Title: Proteome of visceral adipose tissue from chow-fed male C57BL/6N mice (rows 1–390 of 3904)

Visceral (epididymal) fat was taken from male C57BL/6N mice fed a standard chow diet for 16 weeks from four weeks of age. These mice were the lean reference in a diet-induced obesity study that examined the phthalate-substitute plasticizer DINCH. Tissue lysates from several animals were pooled before measurement.

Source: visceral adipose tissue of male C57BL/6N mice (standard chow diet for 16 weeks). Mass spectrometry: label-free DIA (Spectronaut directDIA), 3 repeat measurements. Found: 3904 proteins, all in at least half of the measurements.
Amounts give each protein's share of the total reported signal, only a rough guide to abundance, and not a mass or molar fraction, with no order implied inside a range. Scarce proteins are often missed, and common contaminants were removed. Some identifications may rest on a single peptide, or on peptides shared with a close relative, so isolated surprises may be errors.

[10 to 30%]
Albumin (Alb); Fatty acid-binding protein, adipocyte (Fabp4).

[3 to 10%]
Actin, cytoplasmic 1 (Actb); Carbonic anhydrase 3 (Ca3); Hemoglobin subunit alpha (Hba); Hemoglobin subunit beta-1 (Hbb-b1).

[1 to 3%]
Beta-actin-like protein 2 (Actbl2); Vimentin (Vim).

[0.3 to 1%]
Annexin A5 (Anxa5); ATP synthase F(1) complex catalytic subunit beta, mitochondrial (Atp5f1b); Caveolae-associated protein 3 (Cavin3); Elongation factor 1-alpha 1 (Eef1a1); Alpha-enolase (Eno1); Glyceraldehyde-3-phosphate dehydrogenase (Gapdh); Histone H2A type 1-B (H2ac4); Histone H2B type 1-F/J/L (H2bc7); Histone H3.3C (H3-5); Hemopexin (Hpx); Endoplasmic reticulum chaperone BiP (Hspa5); Nidogen-1 (Nid1); Protein disulfide-isomerase A3 (Pdia3); Peptidyl-prolyl cis-trans isomerase A (Ppia); Peroxiredoxin-1 (Prdx1); Serotransferrin (Tf); Transketolase (Tkt); 14-3-3 protein gamma (Ywhag).

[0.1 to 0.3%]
Adiponectin (Adipoq); Adenylate kinase 2, mitochondrial (Ak2); Retinal dehydrogenase 2 (Aldh1a2); Aldehyde dehydrogenase, mitochondrial (Aldh2); Methylmalonate-semialdehyde/malonate-semialdehyde dehydrogenase [acylating], mitochondrial (Aldh6a1); Fructose-bisphosphate aldolase A (Aldoa); Annexin A2 (Anxa2); Annexin A6 (Anxa6); Amine oxidase [copper-containing] 3 (Aoc3); Apolipoprotein A-I (Apoa1).
ATP synthase F(1) complex subunit alpha, mitochondrial (Atp5f1a); ATPase inhibitor, mitochondrial (Atp5if1); BAI1-associated protein 3 (Baiap3); Calreticulin (Calr); Catalase (Cat); Caveolin-1 (Cav1); Caveolae-associated protein 1 (Cavin1); Caveolae-associated protein 2 (Cavin2); Platelet glycoprotein 4 (Cd36); Carboxylesterase 1D (Ces1d).
Cofilin-1 (Cfl1); Collagen alpha-1(XV) chain (Col15a1); Collagen alpha-2(I) chain (Col1a2); Acyl-CoA-binding protein (Dbi); Decorin (Dcn); EH domain-containing protein 2 (Ehd2); Electron transfer flavoprotein subunit alpha, mitochondrial (Etfa); Fibrillin-1 (Fbn1); Vitamin D-binding protein (Gc); Glutamine synthetase (Glul).
Guanine nucleotide-binding protein G(I)/G(S)/G(T) subunit beta-1 (Gnb1); Aspartate aminotransferase, mitochondrial (Got2); Gelsolin (Gsn); Histone H1.3 (H1-3); Histone H1.4 (H1-4); Hemoglobin subunit beta-2 (Hbb-b2); Heterogeneous nuclear ribonucleoprotein A1 (Hnrnpa1); Heterogeneous nuclear ribonucleoproteins A2/B1 (Hnrnpa2b1); Heat shock protein HSP 90-beta (Hsp90ab1); Heat shock 70 kDa protein 1B (Hspa1b).
Heat shock cognate 71 kDa protein (Hspa8); 60 kDa heat shock protein, mitochondrial (Hspd1); Basement membrane-specific heparan sulfate proteoglycan core protein (Hspg2); Metastasis-suppressor KiSS-1 (Kiss1); Kininogen-1 (Kng1); Laminin subunit gamma-1 (Lamc1); Galectin-1 (Lgals1); Prelamin-A/C (Lmna); Lumican (Lum); Malate dehydrogenase, cytoplasmic (Mdh1).
Malate dehydrogenase, mitochondrial (Mdh2); Nidogen-2 (Nid2); Parkinson disease protein 7 homolog (Park7); Pyruvate dehydrogenase E1 component subunit alpha, somatic form, mitochondrial (Pdha1); Phosphatidylethanolamine-binding protein 1 (Pebp1); D-3-phosphoglycerate dehydrogenase (Phgdh); Pyruvate kinase PKM (Pkm); 1-phosphatidylinositol 4,5-bisphosphate phosphodiesterase eta-1 (Plch1); Perilipin-1 (Plin1); Perilipin-4 (Plin4).
Peroxiredoxin-2 (Prdx2); Peroxiredoxin-6 (Prdx6); cAMP-dependent protein kinase type II-beta regulatory subunit (Prkar2b); Protein S100-A6 (S100a6); Methanethiol oxidase (Selenbp1); Alpha-1-antitrypsin 1-4 (Serpina1d); Serine protease inhibitor A3K (Serpina3k); Serine protease inhibitor A3M (Serpina3m); Gamma-synuclein (Sncg); Spectrin alpha chain, non-erythrocytic 1 (Sptan1).
Triosephosphate isomerase (Tpi1); Tubulin alpha-1B chain (Tuba1b); Transitional endoplasmic reticulum ATPase (Vcp); 14-3-3 protein beta/alpha (Ywhab).

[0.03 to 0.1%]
ATP-binding cassette sub-family F member 1 (Abcf1); 3-ketoacyl-CoA thiolase, mitochondrial (Acaa2); Medium-chain specific acyl-CoA dehydrogenase, mitochondrial (Acadm); Short-chain specific acyl-CoA dehydrogenase, mitochondrial (Acads); Acetyl-CoA acetyltransferase, mitochondrial (Acat1); Aconitate hydratase, mitochondrial (Aco2); Low molecular weight phosphotyrosine protein phosphatase (Acp1); Long-chain-fatty-acid--CoA ligase 1 (Acsl1).
Actin, aortic smooth muscle (Acta2); Actin, cytoplasmic 2 (Actg1); Alpha-actinin-1 (Actn1); Adenosylhomocysteinase (Ahcy); GTP:AMP phosphotransferase AK3, mitochondrial (Ak3); Aldo-keto reductase family 1 member A1 (Akr1a1); Aldehyde dehydrogenase 1A1 (Aldh1a1); Cytosolic 10-formyltetrahydrofolate dehydrogenase (Aldh1l1).
Annexin A1 (Anxa1); Annexin A3 (Anxa3); Annexin A4 (Anxa4); Aldehyde oxidase 3 (Aox3); Beta-2-glycoprotein 1 (Apoh); Rho GDP-dissociation inhibitor 1 (Arhgdia); V-type proton ATPase subunit B, brain isoform (Atp6v1b2); Flavin reductase (NADPH) (Blvrb).
Basigin (Bsg); Transcription factor BTF3 homolog 4 (Btf3l4); Complement C3 (C3); Carbonic anhydrase 5B, mitochondrial (Ca5b); Calcium-regulated heat stable protein 1 (Carhsp1); Carbonyl reductase [NADPH] 1 (Cbr1); Liver carboxylesterase 1 (Ces1); Carboxylesterase 1F (Ces1f).
Complement factor D (Cfd); Complement factor H (Cfh); Creatine kinase B-type (Ckb); Clathrin heavy chain 1 (Cltc); Clusterin (Clu); Cytosolic non-specific dipeptidase (Cndp2); Collagen alpha-1(XIV) chain (Col14a1); Collagen alpha-1(I) chain (Col1a1).
Collagen alpha-2(IV) chain (Col4a2); Catechol O-methyltransferase (Comt); Ceruloplasmin (Cp); Carboxypeptidase Q (Cpq); Cysteine-rich protein 1 (Crip1); Cysteine-rich secretory protein 1 (Crisp1); Cathepsin D (Ctsd); Src substrate cortactin (Cttn).
Cytochrome b5 type B (Cyb5b); Cytochrome c, somatic (Cycs); D-dopachrome decarboxylase (Ddt); Dihydrolipoyllysine-residue acetyltransferase component of pyruvate dehydrogenase complex, mitochondrial (Dlat); Dihydrolipoyl dehydrogenase, mitochondrial (Dld); Dihydrolipoyllysine-residue succinyltransferase component of 2-oxoglutarate dehydrogenase complex, mitochondrial (Dlst); Dematin (Dmtn); Dermatopontin (Dpt).
Dihydropyrimidinase-related protein 2 (Dpysl2); Dihydropyrimidinase-related protein 3 (Dpysl3); Destrin (Dstn); Enoyl-CoA hydratase, mitochondrial (Echs1); Elongation factor 1-delta (Eef1d); Elongation factor 2 (Eef2); Eukaryotic translation initiation factor 4H (Eif4h); Extended synaptotagmin-1 (Esyt1).
Electron transfer flavoprotein subunit beta (Etfb); Fatty acid-binding protein, liver (Fabp1); Fatty acid-binding protein 5 (Fabp5); Fatty acid synthase (Fasn); F-box only protein 11 (Fbxo11); Fetuin-B (Fetub); Fibrinogen alpha chain (Fga); Fibrinogen beta chain (Fgb).
Four and a half LIM domains protein 1 (Fhl1); Peptidyl-prolyl cis-trans isomerase FKBP1A (Fkbp1a); Peptidyl-prolyl cis-trans isomerase FKBP2 (Fkbp2); Filamin-A (Flna); Fibromodulin (Fmod); Ferritin heavy chain (Fth1); Far upstream element-binding protein 1 (Fubp1); Glucose-6-phosphate 1-dehydrogenase X (G6pdx).
Glutamine amidotransferase-like class 1 domain-containing protein 3, mitochondrial (Gatd3); Guanine deaminase (Gda); Rab GDP dissociation inhibitor beta (Gdi2); Guanine nucleotide-binding protein G(I)/G(S)/G(T) subunit beta-2 (Gnb2); Glycerol-3-phosphate dehydrogenase [NAD(+)], cytoplasmic (Gpd1); Glycerol-3-phosphate dehydrogenase 1-like protein (Gpd1l); Glutathione peroxidase 1 (Gpx1); Epididymal secretory glutathione peroxidase (Gpx5).
Glutathione S-transferase A3 (Gsta3); Glutathione S-transferase Mu 1 (Gstm1); Glutathione S-transferase omega-1 (Gsto1); Glutathione S-transferase P 1 (Gstp1); Glutathione S-transferase P 2 (Gstp2); Maleylacetoacetate isomerase (Gstz1); Histone H1.2 (H1-2); Histone H1.5 (H1-5).
Histone H4 (H4c1); Trifunctional enzyme subunit alpha, mitochondrial (Hadha); 3-hydroxyisobutyrate dehydrogenase, mitochondrial (Hibadh); Heterogeneous nuclear ribonucleoprotein A3 (Hnrnpa3); Heterogeneous nuclear ribonucleoprotein H (Hnrnph1); Heterogeneous nuclear ribonucleoprotein K (Hnrnpk); Haptoglobin (Hp); Histidine-rich glycoprotein (Hrg).
Heat shock protein HSP 90-alpha (Hsp90aa1); Endoplasmin (Hsp90b1); Stress-70 protein, mitochondrial (Hspa9); 10 kDa heat shock protein, mitochondrial (Hspe1); Isocitrate dehydrogenase [NADP] cytoplasmic (Idh1); Immediate early response gene 5 protein (Ier5); Immunoglobulin heavy constant gamma 2B (Ighg2b); Immunoglobulin heavy constant mu (Ighm).
Immunoglobulin kappa constant (Igkc); Isovaleryl-CoA dehydrogenase, mitochondrial (Ivd); Far upstream element-binding protein 2 (Khsrp); Keratin, type I cytoskeletal 18 (Krt18); Keratin, type I cytoskeletal 19 (Krt19); Keratin, type II cytoskeletal 8 (Krt8); Laminin subunit alpha-2 (Lama2); Laminin subunit alpha-4 (Lama4).
Laminin subunit beta-1 (Lamb1); Laminin subunit beta-2 (Lamb2); LIM and SH3 domain protein 1 (Lasp1); L-lactate dehydrogenase A chain (Ldha); L-lactate dehydrogenase C chain (Ldhc); Hormone-sensitive lipase (Lipe); Lamin-B1 (Lmnb1); Lamin-B2 (Lmnb2).
Cell surface glycoprotein MUC18 (Mcam); NADP-dependent malic enzyme (Me1); Monoglyceride lipase (Mgll); Mitochondrial peptide methionine sulfoxide reductase (Msra); Cytochrome c oxidase subunit 2 (Mtco2); Murinoglobulin-1 (Mug1); Myosin-9 (Myh9); Myosin regulatory light chain 12B (Myl12b).
Nucleolin (Ncl); NADH-ubiquinone oxidoreductase 75 kDa subunit, mitochondrial (Ndufs1); NPC intracellular cholesterol transporter 2 (Npc2); 2-oxoglutarate dehydrogenase complex component E1 (Ogdh); Mimecan (Ogn); Succinyl-CoA:3-ketoacid coenzyme A transferase 1, mitochondrial (Oxct1); Succinyl-CoA:3-ketoacid coenzyme A transferase 2A, mitochondrial (Oxct2a); Ig gamma-2A chain C region secreted form (P01864).
Protein disulfide-isomerase (P4hb); PALM2-AKAP2 fusion protein (Pakap); Pyruvate carboxylase, mitochondrial (Pc); Poly(rC)-binding protein 2 (Pcbp2); Pre-mRNA cleavage complex 2 protein Pcf11 (Pcf11); Pyruvate dehydrogenase E1 component subunit beta, mitochondrial (Pdhb); Protein disulfide-isomerase A4 (Pdia4); Protein disulfide-isomerase A6 (Pdia6).
Pyridoxal kinase (Pdxk); Profilin-1 (Pfn1); Phosphoglycerate kinase 1 (Pgk1); Glycerol-3-phosphate phosphatase (Pgp); Prohibitin 1 (Phb1); Pyridoxal phosphate homeostasis protein (Plpbp); Plastin-3 (Pls3); Plexin-A4 (Plxna4).
Inorganic pyrophosphatase (Ppa1); Serine/threonine-protein phosphatase 2A catalytic subunit beta isoform (Ppp2cb); Thioredoxin-dependent peroxide reductase, mitochondrial (Prdx3); Peroxiredoxin-5, mitochondrial (Prdx5); Prolargin (Prelp); Proteasome subunit beta type-6 (Psmb6); 26S proteasome regulatory subunit 6B (Psmc4); Prostaglandin E2 receptor EP3 subtype (Ptger3).
Pregnancy zone protein (Pzp); Ras-related protein Rap-1A (Rap1a); Retinol-binding protein 4 (Rbp4); Radixin (Rdx); Resistin (Retn); Ribonuclease inhibitor (Rnh1); Small ribosomal subunit protein uS11 (Rps14); Small ribosomal subunit protein eS21 (Rps21).
Ubiquitin-ribosomal protein eS31 fusion protein (Rps27a); Small ribosomal subunit protein eS28 (Rps28); Protein S100-A10 (S100a10); Protein S100-A11 (S100a11); Protein S100-A13 (S100a13); Sterol carrier protein 2 (Scp2); Succinate dehydrogenase [ubiquinone] flavoprotein subunit, mitochondrial (Sdha); Succinate dehydrogenase [ubiquinone] iron-sulfur subunit, mitochondrial (Sdhb).
Alpha-1-antitrypsin 1-1 (Serpina1a); Antithrombin-III (Serpinc1); Splicing factor, proline- and glutamine-rich (Sfpq); ADP/ATP translocase 2 (Slc25a5); Beta-1-syntrophin (Sntb1); Sorting nexin-3 (Snx3); Superoxide dismutase [Cu-Zn] (Sod1); Sorbin and SH3 domain-containing protein 1 (Sorbs1).
Spectrin beta chain, non-erythrocytic 1 (Sptbn1); Serine/arginine-rich splicing factor 1 (Srsf1); Serine/arginine-rich splicing factor 2 (Srsf2); Hsc70-interacting protein (St13); Stress-induced-phosphoprotein 1 (Stip1); Sulfite oxidase, mitochondrial (Suox); Transgelin (Tagln); Transgelin-2 (Tagln2).
Transgelin-3 (Tagln3); Transaldolase (Taldo1); Protein-glutamine gamma-glutamyltransferase 2 (Tgm2); Talin-1 (Tln1); Transthyretin (Ttr); Tubulin alpha-3 chain (Tuba3a); Tubulin beta-4B chain (Tubb4b); Elongation factor Tu, mitochondrial (Tufm).
Ubiquitin-conjugating enzyme E2 variant 1 (Ube2v1); Cytochrome b-c1 complex subunit 1, mitochondrial (Uqcrc1); Ubiquitin carboxyl-terminal hydrolase 5 (Usp5); Vinculin (Vcl); Vitronectin (Vtn); 14-3-3 protein epsilon (Ywhae); 14-3-3 protein zeta/delta (Ywhaz); Zinc finger protein 185 (Znf185).

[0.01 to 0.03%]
Putative protein-lysine deacylase ABHD14B (Abhd14b); Long-chain specific acyl-CoA dehydrogenase, mitochondrial (Acadl); Long-chain-fatty-acid--CoA ligase 5 (Acsl5); Actin, gamma-enteric smooth muscle (Actg2); Alcohol dehydrogenase class-3 (Adh5); Aldo-keto reductase family 1 member C13 (Akr1c13); Aldehyde dehydrogenase X, mitochondrial (Aldh1b1); Apolipoprotein C-III (Apoc3); ATP synthase F(0) complex subunit f, mitochondrial (Atp5mf); ATP synthase peripheral stalk subunit d, mitochondrial (Atp5pd); Carbonic anhydrase 2 (Ca2); F-actin-capping protein subunit beta (Capzb); Protein CDV3 (Cdv3); Complement factor I (Cfi); Charged multivesicular body protein 4b (Chmp4b); Coactosin-like protein (Cotl1); Cytochrome c oxidase subunit 6B1 (Cox6b1); Disabled homolog 2 (Dab2); 2,4-dienoyl-CoA reductase [(3E)-enoyl-CoA-producing], mitochondrial (Decr1).
DnaJ homolog subfamily A member 2 (Dnaja2); 116 kDa U5 small nuclear ribonucleoprotein component (Eftud2); Eukaryotic translation initiation factor 4B (Eif4b); Fatty acid-binding protein, heart (Fabp3); Fibrinogen gamma chain (Fgg); Filamin-B (Flnb); Fibronectin (Fn1); Ferritin light chain 1 (Ftl1); RNA-binding protein FUS (Fus); Neutral alpha-glucosidase AB (Ganab); Glyoxylate reductase/hydroxypyruvate reductase (Grhpr); Glutathione S-transferase Mu 2 (Gstm2); Hydroxyacyl-coenzyme A dehydrogenase, mitochondrial (Hadh); Hydroxyacylglutathione hydrolase, mitochondrial (Hagh); Hyaluronan synthase 1 (Has1); Heterogeneous nuclear ribonucleoprotein D0 (Hnrnpd); Heterogeneous nuclear ribonucleoprotein F (Hnrnpf); Heat shock protein beta-1 (Hspb1); Isocitrate dehydrogenase [NAD] subunit alpha, mitochondrial (Idh3a).
Inositol monophosphatase 1 (Impa1); Plastin-2 (Lcp1); Alpha-2-macroglobulin receptor-associated protein (Lrpap1); Microtubule-associated protein 1 light chain 3 beta (Map1lc3b); Moesin (Msn); Mitochondrial amidoxime reducing component 2 (Mtarc2); Myosin-11 (Myh11); NAD(P)H-hydrate epimerase (Naxe); Ig kappa chain V-IV region S107B (P01680); Ig lambda-1 chain V region (P01723); Palmdelphin (Palmd); Pterin-4-alpha-carbinolamine dehydratase (Pcbd1); Propionyl-CoA carboxylase alpha chain, mitochondrial (Pcca); Xaa-Pro dipeptidase (Pepd); 6-phosphogluconate dehydrogenase, decarboxylating (Pgd); Phosphoglycerate kinase 2 (Pgk2); Phospholipase A and acyltransferase 3 (Plaat3); Pyridoxine-5'-phosphate oxidase (Pnpo); Glucosidase 2 subunit beta (Prkcsh).
RNA-binding protein 3 (Rbm3); Regucalcin (Rgn); Septin-2 (Septin2); Alpha-1-antitrypsin 1-5 (Serpina1e); Solute carrier family 25 member 3 (Slc25a3); Superoxide dismutase [Mn], mitochondrial (Sod2); Spectrin alpha chain, erythrocytic 1 (Spta1); Spermidine synthase (Srm); Syntaxin-4 (Stx4); Succinate--CoA ligase [ADP-forming] subunit beta, mitochondrial (Sucla2); Tubulointerstitial nephritis antigen-like (Tinagl1); Tensin-1 (Tns1); Thioredoxin (Txn); Thioredoxin reductase 1, cytoplasmic (Txnrd1); Ubiquitin-like modifier-activating enzyme 1 (Uba1); Vesicle-associated membrane protein-associated protein B (Vapb); 14-3-3 protein eta (Ywhah).

Caveolae components are prominent (caveolin-1 and cavins 1, 2 and 3), consistent with the very high density of caveolae in adipocyte plasma membranes, together with adiponectin, perilipins 1 and 4, Fabp4 and Cd36. Albumin ranks highest and hemoglobin is also near the top, reflecting blood retained in the tissue.